Methanococcus maripaludis Conserved hypothetical archaeal protein (MMP1720)

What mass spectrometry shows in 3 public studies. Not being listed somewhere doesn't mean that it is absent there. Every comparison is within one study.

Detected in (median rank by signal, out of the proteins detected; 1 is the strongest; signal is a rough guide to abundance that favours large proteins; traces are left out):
* cultured cells  no. 310 of 730 (3 studies, 250 to 900)
* cultured cells (Methanococcus maripaludis with Desulfovibrio vulgaris)  no. 1200 of 3000 (1 study)

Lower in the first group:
* syntrophic coculture of Methanococcus maripaludis and Desulfovibrio vulgaris | HR2 coculture sample 300 vs ancestral coculture | 9-fold (n=5)
* syntrophic coculture of Methanococcus maripaludis and Desulfovibrio vulgaris | HR2 coculture sample 1000 vs ancestral coculture | 8.8-fold (n=5)